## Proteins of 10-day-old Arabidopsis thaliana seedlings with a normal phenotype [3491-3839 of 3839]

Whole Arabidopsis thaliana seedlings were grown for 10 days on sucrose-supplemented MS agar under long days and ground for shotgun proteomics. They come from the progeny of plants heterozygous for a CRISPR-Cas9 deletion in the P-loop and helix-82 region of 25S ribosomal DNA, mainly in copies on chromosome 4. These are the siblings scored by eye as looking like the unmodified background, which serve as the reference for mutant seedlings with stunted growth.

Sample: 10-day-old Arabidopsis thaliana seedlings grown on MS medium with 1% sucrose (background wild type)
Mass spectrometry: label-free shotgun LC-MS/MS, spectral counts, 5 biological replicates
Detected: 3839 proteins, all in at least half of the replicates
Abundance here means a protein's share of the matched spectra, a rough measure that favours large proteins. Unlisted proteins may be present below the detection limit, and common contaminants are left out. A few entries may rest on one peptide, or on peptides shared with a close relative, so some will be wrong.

Rank,Gene name,Protein id,Description,Abundance (ppm),Seen in
3491,At3g15590,Q9LRP6,"Pentatricopeptide repeat-containing protein At3g15590, mitochondrial",44,4/5
3492,UGT84A3,O23401,UDP-glycosyltransferase 84A3,44,4/5
3493,EIN2,Q9S814,Ethylene-insensitive protein 2,44,4/5
3494,PIP2-3,P30302,Aquaporin PIP2-3,44,4/5
3495,CPSF100,Q9LKF9,Cleavage and polyadenylation specificity factor subunit 2,44,4/5
3496,At5g14680,AT5G14680,Adenine nucleotide alpha hydrolases-like superfamily protein,44,4/5
3497,TIC20-V,Q9FM67,"Protein TIC 20-v, chloroplastic",44,4/5
3498,At3g07680,Q9S7M9,Transmembrane emp24 domain-containing protein p24beta2,44,4/5
3499,At5g27990,AT5G27990,"Pre-rRNA-processing protein TSR2, conserved region",44,4/5
3500,GSTU25,Q9SHH7,Glutathione S-transferase U25,44,4/5
3501,ELD1,Q9C9Z9,Glycosyltransferase-like KOBITO 1,44,4/5
3502,AKR4C11,Q9M338,Aldo-keto reductase family 4 member C11,44,4/5
3503,3BETAHSD/D1,Q9FX01,3beta-hydroxysteroid-dehydrogenase/decarboxylase isoform 1,44,4/5
3504,MSL9,Q84M97,Mechanosensitive ion channel protein 9,44,4/5
3505,CYP21-2,Q8L8W5,Peptidyl-prolyl cis-trans isomerase CYP21-2,44,4/5
3506,BGLU25,O82772,Probable inactive beta-glucosidase 25,44,4/5
3507,MEBL,Q8LPT3,Membrane protein of ER body-like protein,44,4/5
3508,TATA,Q9LKU2,"Sec-independent protein translocase protein TATA, chloroplastic",44,4/5
3509,PER23,O80912,Peroxidase 23,44,4/5
3510,STT3B,Q9FX21,Dolichyl-diphosphooligosaccharide--protein glycosyltransferase subunit STT3B,44,4/5
3511,At4g24780,Q9C5M8,Probable pectate lyase 18,44,4/5
3512,HTD1,Q9ZUN8,Protein HEAT STRESS TOLERANT DWD 1,44,4/5
3513,SDC,Q9MA74,Serine decarboxylase,44,4/5
3514,PDK,Q9SBJ1,"[Pyruvate dehydrogenase (acetyl-transferring)] kinase, mitochondrial",44,4/5
3515,ARL8C,Q8W4C8,ADP-ribosylation factor-like protein 8c,44,4/5
3516,At5g15640,AT5G15640,Mitochondrial substrate carrier family protein,44,4/5
3517,PAS2,Q8VZB2,Very-long-chain (3R)-3-hydroxyacyl-CoA dehydratase PASTICCINO 2,44,4/5
3518,AT4G38350.1,AT4G38350.1,Patched family protein,44,4/5
3519,UBC10,P35133,Ubiquitin-conjugating enzyme E2 10,44,4/5
3520,IPK2a,Q9LY23,Inositol polyphosphate multikinase alpha,44,4/5
3521,MPC1,Q949R9,Mitochondrial pyruvate carrier 1,44,4/5
3522,HEMA2,P49294,"Glutamyl-tRNA reductase 2, chloroplastic",44,4/5
3523,At2g03640,AT2G03640,Nuclear transport factor 2 (NTF2) family protein with RNA binding (RRM-RBD-RNP motifs) domain,44,4/5
3524,U2AF35B,Q9FMY5,Splicing factor U2af small subunit B,44,3/5
3525,At5g38890,AT5G38890,"Nucleic acid-binding, OB-fold-like protein",44,3/5
3526,At1g66070,AT1G66070,Translation initiation factor eIF3 subunit,44,3/5
3527,At2g07360,AT2G07360,SH3 domain-containing protein,44,3/5
3528,At1g66180,AT1G66180,Eukaryotic aspartyl protease family protein,43,3/5
3529,FTRC,Q9SJ89,"Ferredoxin-thioredoxin reductase catalytic chain, chloroplastic",43,3/5
3530,HERK1,Q9LX66,Receptor-like protein kinase HERK 1,43,3/5
3531,RBG6,Q9FZ84,Small ribosomal subunit protein mS86,43,3/5
3532,SQS1,P53799,Squalene synthase 1,43,3/5
3533,THY-1,Q05762,Bifunctional dihydrofolate reductase-thymidylate synthase 1,43,3/5
3534,At1g04190,AT1G04190,Tetratricopeptide repeat (TPR)-like superfamily protein,43,3/5
3535,At1g31160,AT1G31160,HISTIDINE TRIAD NUCLEOTIDE-BINDING 2,43,3/5
3536,ERDJ3B,Q9LZK5,DnaJ protein ERDJ3B,31,3/5
3537,RH21,P93008,DEAD-box ATP-dependent RNA helicase 21,31,3/5
3538,At3g20800,AT3G20800,"Cell differentiation, Rcd1-like protein",31,3/5
3539,At5g48790,AT5G48790,Domain of unknown function (DUF1995),31,3/5
3540,AT5G66920.1,AT5G66920.1,SKU5 similar 17,31,3/5
3541,HEXO3,Q8L7S6,Beta-hexosaminidase 3,31,3/5
3542,LUT2,Q38932,"Lycopene epsilon cyclase, chloroplastic",31,3/5
3543,GAE1,Q9M0B6,UDP-glucuronate 4-epimerase 1,31,3/5
3544,VHA-a1,Q8RWZ7,V-type proton ATPase subunit a1,31,3/5
3545,EX1,Q93YW0,"Protein EXECUTER 1, chloroplastic",30,3/5
3546,At5g64430,AT5G64430,Octicosapeptide/Phox/Bem1p family protein,30,3/5
3547,PUX11,Q9ZW74,Plant UBX domain-containing protein 11,30,3/5
3548,NIT2,P32962,Nitrilase 2,30,3/5
3549,GGP3,Q9M0A5,Gamma-glutamyl peptidase 3,30,3/5
3550,UGT74E1,P0C7P7,UDP-glycosyltransferase 74E1,30,3/5
3551,At3g59650,AT3G59650,mitochondrial ribosomal protein L51/S25/CI-B8 family protein,30,3/5
3552,At1g78260,AT1G78260,RNA-binding (RRM/RBD/RNP motifs) family protein,30,3/5
3553,TYRAAT2,Q9LMR3,"Arogenate dehydrogenase 2, chloroplastic",30,3/5
3554,At3g52570,AT3G52570,alpha/beta-Hydrolases superfamily protein,30,3/5
3555,At2g16660,AT2G16660,Major facilitator superfamily protein,30,3/5
3556,DRMH1,P93017,Dormancy-associated protein homolog 1,30,3/5
3557,SMC1,Q6Q1P4,Structural maintenance of chromosomes protein 1,30,3/5
3558,At3g02650,P0C896,Small ribosomal subunit protein mS80 (rPPR6),30,3/5
3559,At1g26550,AT1G26550,FKBP-like peptidyl-prolyl cis-trans isomerase family protein,30,3/5
3560,At3g60450,AT3G60450,Phosphoglycerate mutase family protein,30,3/5
3561,UGT72B3,Q9LNI1,UDP-glycosyltransferase 72B3,30,3/5
3562,GSTU13,Q9FUS6,Glutathione S-transferase U13,30,3/5
3563,CAP1,O65902,Cyclase-associated protein 1,30,3/5
3564,AT5G39600.1,AT5G39600.1,,30,3/5
3565,PVA41,Q1ECE0,Vesicle-associated protein 4-1,30,3/5
3566,ATHX,Q8LD49,"Thioredoxin X, chloroplastic",30,3/5
3567,At3g15410,AT3G15410,Leucine-rich repeat (LRR) family protein,30,3/5
3568,AT5G54870.1,AT5G54870.1,unknown protein,30,3/5
3569,PGIP2,Q9M5J8,Polygalacturonase inhibitor 2,30,3/5
3570,P4H5,Q24JN5,Prolyl 4-hydroxylase 5,30,3/5
3571,NUP62,Q8L7F7,Nuclear pore complex protein NUP62,30,3/5
3572,BETAA-AD,Q9LDK9,Beta-adaptin-like protein A,30,3/5
3573,ZEU1,Q0WW55,Thymidylate kinase,30,3/5
3574,TGD4,Q9M903,"Protein TRIGALACTOSYLDIACYLGLYCEROL 4, chloroplastic",30,3/5
3575,SGPP,Q9ZVJ5,Haloacid dehalogenase-like hydrolase domain-containing protein Sgpp,30,3/5
3576,UXS1,Q8VZC0,UDP-glucuronic acid decarboxylase 1,30,3/5
3577,BOLA4,Q9LF68,"Protein BOLA4, chloroplastic/mitochondrial",30,3/5
3578,SBT1.3,Q9FLI4,Subtilisin-like protease SBT1.3,30,3/5
3579,WEB1,O48724,Protein WEAK CHLOROPLAST MOVEMENT UNDER BLUE LIGHT 1,30,3/5
3580,RPL35D,Q9LZ41,Large ribosomal subunit protein uL29w,30,3/5
3581,At3g13060,AT3G13060,evolutionarily conserved C-terminal region 5,30,3/5
3582,ENODL2,Q9T076,Early nodulin-like protein 2,30,3/5
3583,UPF1,Q9FJR0,Regulator of nonsense transcripts 1 homolog,30,3/5
3584,At4g12830,AT4G12830,alpha/beta-Hydrolases superfamily protein,30,3/5
3585,PABN1,Q93VI4,Polyadenylate-binding protein 1,30,3/5
3586,PDF1A,Q9FV53,"Peptide deformylase 1A, chloroplastic/mitochondrial",30,3/5
3587,At4g23420,AT4G23420,NAD(P)-binding Rossmann-fold superfamily protein,30,3/5
3588,At2g23390,AT2G23390,Uncharacterized protein,30,3/5
3589,ndhO,Q9S829,"NAD(P)H-quinone oxidoreductase subunit O, chloroplastic",30,3/5
3590,BDX,Q8LAR0,Protein BIIDXI,30,3/5
3591,AT3G44100.1,AT3G44100.1,MD-2-related lipid recognition domain-containing protein,30,3/5
3592,At5g56590,Q9FJU9,"Glucan endo-1,3-beta-glucosidase 13",30,3/5
3593,At4g22485,AT4G22485,Bifunctional inhibitor/lipid-transfer protein/seed storage 2S albumin superfamily protein,30,3/5
3594,SS3,F4IAG2,"Starch synthase 3, chloroplastic/amyloplastic",30,3/5
3595,BRO1,F4HXZ1,Vacuolar-sorting protein BRO1,30,3/5
3596,FKBP17-2,Q9LDY5,"Peptidyl-prolyl cis-trans isomerase FKBP17-2, chloroplastic",30,3/5
3597,SRP19,Q943Z6,Signal recognition particle 19 kDa protein,30,3/5
3598,At1g47813,AT1G47813,unknown protein,30,3/5
3599,PER38,Q9LDA4,Peroxidase 38,30,3/5
3600,RABF2B,Q9SN68,Ras-related protein RABF2b,30,3/5
3601,TDX,Q8VWG7,TPR repeat-containing thioredoxin TDX,30,3/5
3602,At4g17085,AT4G17085,Putative membrane lipoprotein,30,3/5
3603,LARP1B,Q8RWR2,La-related protein 1B,30,3/5
3604,MOT2,Q0WP36,Molybdate transporter 2,30,3/5
3605,ORLIKE,Q8VYD8,"Protein ORANGE-LIKE, chloroplastic",30,3/5
3606,At5g40670,P57758,Cystinosin homolog,30,3/5
3607,At3g05625,AT3G05625,Tetratricopeptide repeat (TPR)-like superfamily protein,30,3/5
3608,HGO,Q9ZRA2,"Homogentisate 1,2-dioxygenase",30,3/5
3609,FER,Q9SCZ4,Receptor-like protein kinase FERONIA,30,3/5
3610,UBC27,Q9FI61,Ubiquitin-conjugating enzyme E2 27,30,3/5
3611,At1g60070,Q9ZUI6,AP-1 complex subunit gamma-2,30,3/5
3612,At1g10490,Q9XIK4,RNA cytidine acetyltransferase 1,30,3/5
3613,GGH2,O65355,Gamma-glutamyl hydrolase 2,30,3/5
3614,WCRKC2,Q8VZT6,"Thioredoxin-like 3-2, chloroplastic",30,3/5
3615,FATA2,Q9SV64,"Oleoyl-acyl carrier protein thioesterase 2, chloroplastic",30,3/5
3616,At1g64355,AT1G64355,unknown protein,30,3/5
3617,At1g51560,AT1G51560,Pyridoxamine 5'-phosphate oxidase family protein,30,3/5
3618,SCYL2B,Q9C9H8,SCY1-like protein 2 B,30,3/5
3619,At5g22480,AT5G22480,ZPR1 zinc-finger domain protein,30,3/5
3620,MES10,Q8S9K8,Methylesterase 10,30,3/5
3621,At5g56900,Q84WU9,Zinc finger CCCH domain-containing protein 64,30,3/5
3622,At4g38225,AT4G38225,unknown protein,30,3/5
3623,NUP54,Q8GYF7,Nuclear pore complex protein NUP54,30,3/5
3624,At1g29040,AT1G29040,unknown protein,30,3/5
3625,At1g52600,AT1G52600,Peptidase S24/S26A/S26B/S26C family protein,30,3/5
3626,FTRA1,Q9FHL4,"Ferredoxin-thioredoxin reductase subunit A1, chloroplastic",30,3/5
3627,SQE3,Q8VYH2,Squalene epoxidase 3,30,3/5
3628,HIR2,Q9CAR7,Hypersensitive-induced response protein 2,30,3/5
3629,SEOB,Q9SS87,Protein SIEVE ELEMENT OCCLUSION B,30,3/5
3630,At4g13200,Q8LDV3,"Uncharacterized protein At4g13200, chloroplastic",30,3/5
3631,At5g07910,AT5G07910,Leucine-rich repeat (LRR) family protein,30,3/5
3632,At3g48460,Q9STM6,GDSL esterase/lipase At3g48460,30,3/5
3633,DGK5,Q9C5E5,Diacylglycerol kinase 5,30,3/5
3634,At3g07810,AT3G07810,RNA-binding (RRM/RBD/RNP motifs) family protein,30,3/5
3635,At5g64480,AT5G64480,unknown protein,30,3/5
3636,At5g27450,P46086,Mevalonate kinase,30,3/5
3637,SAT3,Q39218,"Serine acetyltransferase 3, mitochondrial",30,3/5
3638,At2g37990,Q9SH88,Ribosome biogenesis regulatory protein homolog,30,3/5
3639,TAP46,Q8LDQ4,PP2A regulatory subunit TAP46,30,3/5
3640,PUMY,Q84K35,Pseudouridine-5'-phosphate glycosidase,30,3/5
3641,OFUT35,Q94BY4,O-fucosyltransferase 35,30,3/5
3642,At2g18770,AT2G18770,P-loop containing nucleoside triphosphate hydrolases superfamily protein,30,3/5
3643,At1g53760,AT1G53760,unknown protein,30,3/5
3644,INVA,Q9FXA8,"Alkaline/neutral invertase A, mitochondrial",30,3/5
3645,AAE13,Q8H151,Malonate--CoA ligase,30,3/5
3646,NRPA2,F4I366,DNA-directed RNA polymerase I subunit 2,30,3/5
3647,AT5G65760.1,AT5G65760.1,Serine carboxypeptidase S28 family protein,30,3/5
3648,CALS10,Q9SJM0,Callose synthase 10,30,3/5
3649,At4g21770,Q9SVS0,"RNA pseudouridine synthase 6, chloroplastic",30,3/5
3650,At3g15351,AT3G15351,unknown protein,30,3/5
3651,CML50,Q9FYE4,Probable calcium-binding protein CML50,30,3/5
3652,At4g28990,AT4G28990,RNA-binding protein-related,30,3/5
3653,CALS9,Q9SFU6,Callose synthase 9,30,3/5
3654,At1g10140,AT1G10140,At1g10140,30,3/5
3655,UBP8,Q9C585,Ubiquitin carboxyl-terminal hydrolase 8,30,3/5
3656,NSI,Q7X9V3,"GCN5-related N-acetyltransferase 2, chloroplastic",30,3/5
3657,APUM5,Q9LJX4,Pumilio homolog 5,30,3/5
3658,PYR1,O49686,Abscisic acid receptor PYR1,30,3/5
3659,At1g21660,AT1G21660,Chaperone DnaJ-domain superfamily protein,30,3/5
3660,ZHD8,Q9LXG0,Zinc-finger homeodomain protein 8,30,3/5
3661,VPS35A,Q7X659,Vacuolar protein sorting-associated protein 35A,30,3/5
3662,TPC1,Q94KI8,Two pore calcium channel protein 1,30,3/5
3663,AT1G60850.2,AT1G60850.2,DNA-directed RNA polymerase family protein,30,3/5
3664,NLP2,Q94JV5,"Deaminated glutathione amidase, chloroplastic/cytosolic",30,3/5
3665,UGE4,Q9C7W7,UDP-glucose 4-epimerase 4,30,3/5
3666,AHP3,Q9SAZ5,Histidine-containing phosphotransfer protein 3,30,3/5
3667,TIC56,Q7Y1W1,"Protein TIC 56, chloroplastic",30,3/5
3668,At1g74320,Q8L518,Probable choline kinase 2,30,3/5
3669,STR9,O48529,"Rhodanese-like domain-containing protein 9, chloroplastic",30,3/5
3670,CBSCBSPB3,Q9LF97,CBS domain-containing protein CBSCBSPB3,30,3/5
3671,ACA1,Q37145,Calcium-transporting ATPase 1,30,3/5
3672,PEX11E,Q84JW1,Peroxisomal membrane protein 11E,30,3/5
3673,GLP10,Q9M263,Germin-like protein subfamily 2 member 4,30,3/5
3674,AT4G20760.1,AT4G20760.1,NAD(P)-binding Rossmann-fold superfamily protein,30,3/5
3675,At5g08180,Q9LEY9,H/ACA ribonucleoprotein complex subunit 2-like protein,30,3/5
3676,NADK2,Q9C5W3,"NAD kinase 2, chloroplastic",30,3/5
3677,RRP5,F4J8K6,rRNA biogenesis protein RRP5,30,3/5
3678,At1g79010,Q42599,"NADH dehydrogenase [ubiquinone] iron-sulfur protein 8-A, mitochondrial",30,3/5
3679,VPS2.1,Q9SKI2,Vacuolar protein sorting-associated protein 2 homolog 1,30,3/5
3680,XTH20,Q9FI31,Xyloglucan endotransglucosylase/hydrolase protein 20,30,3/5
3681,IMPA9,F4KF65,Importin subunit alpha-9,30,3/5
3682,PER67,Q9LVL2,Peroxidase 67,30,3/5
3683,At5g52580,AT5G52580,RabGAP/TBC domain-containing protein,30,3/5
3684,AOX1A,Q39219,"Ubiquinol oxidase 1a, mitochondrial",30,3/5
3685,UGT73B4,Q7Y232,UDP-glycosyltransferase 73B4,30,3/5
3686,OBAP1A,Q9ZVY7,Oil body-associated protein 1A,30,3/5
3687,OEP24B,Q8H0Y1,"Outer envelope pore protein 24B, chloroplastic",30,3/5
3688,BCHC2,F4IG73,BEACH domain-containing protein C2,30,3/5
3689,OBAP2A,Q941A4,Oil body-associated protein 2A,29,3/5
3690,DRT101,P57750,Phosphoacetylglucosamine mutase,29,3/5
3691,HSCB,Q8L7K4,Iron-sulfur cluster co-chaperone protein HscB homolog,29,3/5
3692,SMC3,Q56YN8,Structural maintenance of chromosomes protein 3,29,3/5
3693,SCP2,Q9FMN0,Sterol carrier protein 2,29,3/5
3694,At4g15545,Q93W28,Uncharacterized protein At4g15545,29,3/5
3695,LCB1,Q94IB8,Long chain base biosynthesis protein 1,29,3/5
3696,At5g56730,Q9FJT9,Zinc protease PQQL-like,29,3/5
3697,ABCC4,Q7DM58,ABC transporter C family member 4,29,3/5
3698,At2g39270,Q84JF7,"Probable adenylate kinase 6, chloroplastic",29,3/5
3699,PRMT11,Q9SU94,Protein arginine N-methyltransferase 1.1,29,3/5
3700,At3g05900,AT3G05900,neurofilament protein-related,29,3/5
3701,XI-1,Q39160,Myosin-5,29,3/5
3702,APUM24,Q9LRZ3,Pumilio homolog 24,29,3/5
3703,RHIP1,Q84K90,RGS1-HXK1-interacting protein 1,29,3/5
3704,NIT4,P46011,Bifunctional nitrilase/nitrile hydratase NIT4,29,3/5
3705,GLDH,Q9SU56,"L-galactono-1,4-lactone dehydrogenase, mitochondrial",29,3/5
3706,PAI1,Q42440,"N-(5'-phosphoribosyl)anthranilate isomerase 1, chloroplastic",29,3/5
3707,At4g09520,AT4G09520,Cofactor-independent phosphoglycerate mutase,29,3/5
3708,At1g30880,AT1G30880,unknown protein,29,3/5
3709,CuAOzeta,Q8L866,"Amine oxidase [copper-containing] zeta, peroxisomal",29,3/5
3710,At3g11530,AT3G11530,Vacuolar protein sorting 55 (VPS55) family protein,29,3/5
3711,At1g59710,AT1G59710,Protein of unknown function (DUF569),29,3/5
3712,At5g06220,AT5G06220,LETM1-like protein,29,3/5
3713,ECR1,O65041,NEDD8-activating enzyme E1 catalytic subunit,29,3/5
3714,At1g25520,Q9C6M1,GDT1-like protein 4,29,3/5
3715,At2g17033,Q8GWA9,Pentatricopeptide repeat-containing protein At2g17033,29,3/5
3716,At1g19880,AT1G19880,Regulator of chromosome condensation (RCC1) family protein,29,3/5
3717,At3g01980,AT3G01980,NAD(P)-binding Rossmann-fold superfamily protein,29,3/5
3718,At4g05090,Q9M0Y6,"Putative 3'(2'),5'-bisphosphate nucleotidase, mitochondrial",29,3/5
3719,At1g01630,AT1G01630,Sec14p-like phosphatidylinositol transfer family protein,29,3/5
3720,At2g15130,AT2G15130,Plant basic secretory protein (BSP) family protein,29,3/5
3721,CUTA,P93009,"Protein CutA, chloroplastic",29,3/5
3722,At2g44525,AT2G44525,Protein of unknown function (DUF498/DUF598),29,3/5
3723,At2g25310,AT2G25310,Protein of unknown function (DUF2012),29,3/5
3724,At1g16700,Q9FX83,"NADH dehydrogenase [ubiquinone] iron-sulfur protein 8-B, mitochondrial",29,3/5
3725,HIRD11,Q9SLJ2,Dehydrin HIRD11,29,3/5
3726,At1g71780,AT1G71780,unknown protein,29,3/5
3727,MTACP2,O80800,"Acyl carrier protein 2, mitochondrial",29,3/5
3728,At4g32930,AT4G32930,unknown protein,29,3/5
3729,RUS6,Q93YU2,Protein root UVB sensitive 6,29,3/5
3730,At1g48950,AT1G48950,C3HC zinc finger-like,29,3/5
3731,At4g34480,Q9M069,"Glucan endo-1,3-beta-glucosidase 7",29,3/5
3732,At1g29320,AT1G29320,Transducin/WD40 repeat-like superfamily protein,29,3/5
3733,ALB4,Q9FYL3,"ALBINO3-like protein 1, chloroplastic",29,3/5
3734,At3g04490,AT3G04490,unknown protein,29,3/5
3735,CUV,F4K2E9,Pre-mRNA-splicing factor ATP-dependent RNA helicase DEAH7,29,3/5
3736,At1g14820,AT1G14820,Sec14p-like phosphatidylinositol transfer family protein,29,3/5
3737,SH3P1,Q9C865,SH3 domain-containing protein 1,29,3/5
3738,GH3.6,Q9LSQ4,Indole-3-acetic acid-amido synthetase GH3.6,29,3/5
3739,At2g34585,AT2G34585,unknown protein,29,3/5
3740,RBCX2,Q8L9X2,"Chaperonin-like RbcX protein 2, chloroplastic",29,3/5
3741,PFD1,Q94AF7,Prefoldin subunit 1,29,3/5
3742,IQD32,Q9FXI5,Protein IQ-DOMAIN 32,29,3/5
3743,At5g58200,AT5G58200,Calcineurin-like metallo-phosphoesterase superfamily protein,29,3/5
3744,PUB1,Q9LF41,Probable ubiquitin conjugation factor E4,29,3/5
3745,ACER,Q94IB9,Alkaline ceramidase,29,3/5
3746,GPX8,Q8LBU2,Probable glutathione peroxidase 8,29,3/5
3747,PP7,Q9FN02,Serine/threonine-protein phosphatase 7,29,3/5
3748,NPC3,Q9SRQ6,Non-specific phospholipase C3,29,3/5
3749,RPS11C,P42733,Small ribosomal subunit protein uS17x,29,3/5
3750,SRF7,Q9LUL4,Protein STRUBBELIG-RECEPTOR FAMILY 7,29,3/5
3751,PAO5,Q9SU79,Probable polyamine oxidase 5,29,3/5
3752,AT1G49510.1,AT1G49510.1,embryo defective 1273,29,3/5
3753,GLY1,Q949Q0,"Glycerol-3-phosphate dehydrogenase [NAD(+)] 2, chloroplastic",29,3/5
3754,At1g06900,F4HNU6,Nardilysin-like,29,3/5
3755,At4g18465,F4JRJ6,Probable pre-mRNA-splicing factor ATP-dependent RNA helicase DEAH9,29,3/5
3756,SKI2,F4JAA5,DExH-box ATP-dependent RNA helicase DExH11,29,3/5
3757,At5g66720,Q9LVQ8,Probable protein phosphatase 2C 80,29,3/5
3758,CYP705A5,Q9FI39,Cytochrome P450 705A5,29,3/5
3759,RH35,Q9LU46,DEAD-box ATP-dependent RNA helicase 35,29,3/5
3760,VHA-G2,O82629,V-type proton ATPase subunit G2,29,3/5
3761,At2g38710,Q9ZVJ2,Uncharacterized protein At2g38710,29,3/5
3762,VAR3,Q8S9K3,"Zinc finger protein VAR3, chloroplastic",29,3/5
3763,At5g59480,AT5G59480,Haloacid dehalogenase-like hydrolase (HAD) superfamily protein,29,3/5
3764,MCM5,O80786,DNA replication licensing factor MCM5,29,3/5
3765,EMB1187,O81024,Probable ethanolamine kinase,29,3/5
3766,At5g11700,AT5G11700,LOCATED IN: vacuole,29,3/5
3767,At1g11480,AT1G11480,eukaryotic translation initiation factor-related,29,3/5
3768,At2g40430,O22892,Ribosome biogenesis protein NOP53,29,3/5
3769,DJ1F,Q9M1G8,DJ-1 protein homolog F,29,3/5
3770,At3g61490,AT3G61490,Pectin lyase-like superfamily protein,29,3/5
3771,FUC1,Q8GW72,Alpha-L-fucosidase 1,29,3/5
3772,NPF2.9,Q9M9V7,Protein NRT1/ PTR FAMILY 2.9,29,3/5
3773,HMGCL,O81027,"Hydroxymethylglutaryl-CoA lyase, mitochondrial",29,3/5
3774,At5g45490,Q9FHI7,Probable disease resistance protein At5g45490,29,3/5
3775,LESV,Q5EAH9,"Protein LIKE EARLY STARVATION, chloroplastic",29,3/5
3776,At5g10060,AT5G10060,ENTH/VHS family protein,29,3/5
3777,At3g19990,AT3G19990,unknown protein,29,3/5
3778,ORRM6,Q9FX45,"Organelle RRM domain-containing protein 6, chloroplastic",29,3/5
3779,At3g56820,AT3G56820,unknown protein,29,3/5
3780,DJ1B,Q9MAH3,Protein DJ-1 homolog B,29,3/5
3781,At2g18360,AT2G18360,alpha/beta-Hydrolases superfamily protein,29,3/5
3782,TOM1,Q9FEG2,Tobamovirus multiplication protein 1,29,3/5
3783,At5g49980,Q9LTX2,Transport inhibitor response 1-like protein,29,3/5
3784,At3g22520,AT3G22520,unknown protein,29,3/5
3785,SWEET11,Q9SMM5,Bidirectional sugar transporter SWEET11,29,3/5
3786,AOC3,Q9LS01,"Allene oxide cyclase 3, chloroplastic",29,3/5
3787,NUDT20,Q8VXZ0,"Nudix hydrolase 20, chloroplastic",29,3/5
3788,ABCB4,O80725,ABC transporter B family member 4,29,3/5
3789,FACE1,Q8RX88,CAAX prenyl protease 1 homolog,29,3/5
3790,MAP1A,Q9SLN5,Methionine aminopeptidase 1A,29,3/5
3791,WAT1,Q94AP3,Protein WALLS ARE THIN 1,29,3/5
3792,RNR1,Q9SJ20,Ribonucleoside-diphosphate reductase large subunit,29,3/5
3793,At1g02475,AT1G02475,Polyketide cyclase/dehydrase and lipid transport superfamily protein,29,3/5
3794,YAO,Q9M0V4,U3 snoRNP-associated protein-like YAO,29,3/5
3795,PRL1,Q42384,Protein pleiotropic regulatory locus 1,29,3/5
3796,LTO1,Q8L540,Thiol-disulfide oxidoreductase LTO1,29,3/5
3797,At2g25520,Q9SKJ7,Probable sugar phosphate/phosphate translocator At2g25520,29,3/5
3798,At1g33780,AT1G33780,Protein of unknown function (DUF179),29,3/5
3799,CSN2,Q8W207,COP9 signalosome complex subunit 2,29,3/5
3800,VPS29,Q9STT2,Vacuolar protein sorting-associated protein 29,29,3/5
3801,At5g09310,Q9FY84,Probable gamma-secretase subunit PEN-2,29,3/5
3802,At1g03400,Q94A78,1-aminocyclopropane-1-carboxylate oxidase homolog 4,29,3/5
3803,DHAPRD,Q9SCX9,"Glycerol-3-phosphate dehydrogenase [NAD(+)] 1, chloroplastic",29,3/5
3804,At1g11630,Q9SAB4,"Pentatricopeptide repeat-containing protein At1g11630, mitochondrial",29,3/5
3805,VTE4,Q9ZSK1,"Tocopherol O-methyltransferase, chloroplastic",29,3/5
3806,At5g11330,AT5G11330,FAD/NAD(P)-binding oxidoreductase family protein,29,3/5
3807,BRIX1-2,Q9C928,Ribosome biogenesis protein BRX1 homolog 2,29,3/5
3808,At3g18760,AT3G18760,Translation elongation factor EF1B/ribosomal protein S6 family protein,29,3/5
3809,At3g21540,AT3G21540,transducin family protein / WD-40 repeat family protein,29,3/5
3810,HRD3A,Q9LM25,ERAD-associated E3 ubiquitin-protein ligase component HRD3A,29,3/5
3811,OEP21A,Q6ID99,"Outer envelope pore protein 21A, chloroplastic",29,3/5
3812,NUDT2,Q94B74,Nudix hydrolase 2,29,3/5
3813,VOZ2,Q9SLB9,Transcription factor VOZ2,29,3/5
3814,OEP161,Q9ZV24,"Outer envelope pore protein 16-1, chloroplastic",29,3/5
3815,PBD1,O23714,Proteasome subunit beta type-2-A,29,3/5
3816,At3g07030,AT3G07030,Alba DNA/RNA-binding protein,29,3/5
3817,RFC2,Q9CAM7,Replication factor C subunit 2,29,3/5
3818,SWI3B,Q84JG2,SWI/SNF complex subunit SWI3B,29,3/5
3819,HMGB5,O49597,High mobility group B protein 5,29,3/5
3820,BCCP1,Q42533,"Biotin carboxyl carrier protein of acetyl-CoA carboxylase 1, chloroplastic",29,3/5
3821,At3g19508,Q1G3M2,LYR motif-containing protein At3g19508,29,3/5
3822,At1g15270,AT1G15270,Translation machinery associated TMA7,29,3/5
3823,PAP11,O81304,"Probable plastid-lipid-associated protein 11, chloroplastic",29,3/5
3824,RRP6L2,A9LLI7,Protein RRP6-like 2,29,3/5
3825,At4g37330,AT4G37330,"cytochrome P450, family 81, subfamily D, polypeptide 4",29,3/5
3826,At1g24610,AT1G24610,Rubisco methyltransferase family protein,29,3/5
3827,At1g75680,Q8LCP6,Endoglucanase 10,29,3/5
3828,AAPT2,O82568,Choline/ethanolaminephosphotransferase 2,29,3/5
3829,At1g64650,AT1G64650,Major facilitator superfamily protein,29,3/5
3830,At4g36680,Q9M065,Small ribosomal subunit protein mL103 (rPPR7),29,3/5
3831,At5g27290,AT5G27290,unknown protein,29,3/5
3832,ECH2,Q8VYI3,"Enoyl-CoA hydratase 2, peroxisomal",29,3/5
3833,RPI4,Q9FI13,"Probable ribose-5-phosphate isomerase 4, chloroplastic",29,3/5
3834,TIP2-2,Q41975,Probable aquaporin TIP2-2,29,3/5
3835,AT4G17140.1,AT4G17140.1,pleckstrin homology (PH) domain-containing protein,29,3/5
3836,At4g01210,AT4G01210,glycosyl transferase family 1 protein,29,3/5
3837,COB,Q94KT8,Protein COBRA,29,3/5
3838,At3g62010,AT3G62010,unknown protein,29,3/5
3839,At5g16450,Q9FFE0,Putative 4-hydroxy-4-methyl-2-oxoglutarate aldolase 2,29,3/5